## BUD22, Bud site selection protein 22, Saccharomyces cerevisiae

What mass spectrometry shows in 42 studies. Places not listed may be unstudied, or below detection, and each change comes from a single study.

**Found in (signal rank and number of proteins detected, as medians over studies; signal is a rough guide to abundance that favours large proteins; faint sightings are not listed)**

- cultured cells — no. 1900 of 3800 (34 studies, middle half 1700 to 2100)

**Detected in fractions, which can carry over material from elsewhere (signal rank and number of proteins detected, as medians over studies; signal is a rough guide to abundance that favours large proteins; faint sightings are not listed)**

- cultured cells, chromatin — no. 360 of 4300 (2 studies, 200 to 520)
- cultured cells, 78,000 g pellet — no. 780 of 2800 (1 study)
- cultured cells, 24,000 g pellet — no. 910 of 3400 (1 study)
- cultured cells, crude membranes — no. 990 of 3500 (1 study)

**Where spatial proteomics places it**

- nucleus — yeast cells

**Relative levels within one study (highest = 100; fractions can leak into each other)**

- fractions of cultured cells: ER membranes, Rtn1 immunoisolation 100, crude membranes 68, carbonate-washed membranes 56, whole 39
- fractions of cultured cells: 100 kDa filter retentate 100, 50 kDa filter retentate 19, 30 kDa filter retentate 13
- fractions of cultured cells: 24,000 g pellet 100, 78,000 g pellet 95, 12,000 g pellet 74, 1,000 g pellet 64, down to cytosol 29

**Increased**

- 2 h recovery vs YPE growth, wild type, in Saccharomyces cerevisiae cells: 1.7x (n=3)
- oleate vs glucose as carbon source, in whole cells of Saccharomyces cerevisiae strain BY4741: 1.7x (n=4)

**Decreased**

- tunicamycin (4 h) vs untreated, in wild-type Saccharomyces cerevisiae cells grown in SCD medium: 3.8x (n=4)
- rpn4 deletion vs wild type, both untreated, in wild-type Saccharomyces cerevisiae cells grown in SCD medium: 1.8x (n=4)
- Zeocin vs untreated, in wild-type cells, in chromatin fraction of alpha-factor G1-arrested Saccharomyces cerevisiae cells: 2.2x (n=3)
- 8 mM DTT (2 h) vs untreated, in whole-cell homogenate of Saccharomyces cerevisiae (strain SSY122) cells grown in SCD medium: 1.6x (n=3)
- 2 ug/ml tunicamycin (3 h) vs untreated, in whole-cell homogenate of Saccharomyces cerevisiae (strain SSY122) cells grown in SCD medium: 2x (n=3)

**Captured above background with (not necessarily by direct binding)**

- Pwp2-GFP pull-down vs GFP alone, both with empty vector, in GFP-Trap pull-downs from baker's yeast cells: 3.2x (n=4)
- Pwp2-GFP pull-down vs GFP alone, both with b2-DHFR clogger induced, in GFP-Trap pull-downs from baker's yeast cells: 2.2x (n=4)
- Utp18-GFP pull-down vs GFP alone, both with empty vector, in GFP-Trap pull-downs from baker's yeast cells: 2.2x (n=4)

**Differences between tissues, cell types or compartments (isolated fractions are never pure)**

- pellet vs supernatant fraction, unstressed, in high-speed sedimentation fractions of cross-linked lysate of Saccharomyces cerevisiae cells expressing Myc-tagged Tpk3: quantified only in pellet unstressed (n=3)

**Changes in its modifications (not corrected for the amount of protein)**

- S115 phosphorylation (Q04347): nitrogen starvation vs exponential growth, wild type, in Saccharomyces cerevisiae wild-type cells grown in synthetic dextrose complete medium: 26x higher (n=6)
- S285 phosphorylation (Q04347): 8 days of starvation vs exponential growth, both untreated, in Saccharomyces cerevisiae cells grown in SD medium: 1.7x lower (n=3)
- S285 phosphorylation (Q04347): starvation vs exponential growth, in Saccharomyces cerevisiae BY4741 cells: 6.4x lower (n=2)
- S462 phosphorylation (Q04347): rapamycin for 1 h vs untreated, in npr1 deletion cells, in Saccharomyces cerevisiae cells grown in synthetic dextrose complete medium: 1.8x higher (n=3)
- S462 phosphorylation (Q04347): nitrogen starvation vs exponential growth, wild type, in Saccharomyces cerevisiae wild-type cells grown in synthetic dextrose complete medium: 4x higher (n=6)
- S488 phosphorylation (Q04347): nitrogen starvation vs exponential growth, wild type, in Saccharomyces cerevisiae wild-type cells grown in synthetic dextrose complete medium: 1.7x higher (n=6)
- S5 phosphorylation (Q04347): rapamycin for 1 h vs untreated, in npr1 deletion cells, in Saccharomyces cerevisiae cells grown in synthetic dextrose complete medium: 1.6x higher (n=3)
- T257 phosphorylation (Q04347): 8 days of starvation vs exponential growth, both untreated, in Saccharomyces cerevisiae cells grown in SD medium: 1.8x lower (n=3)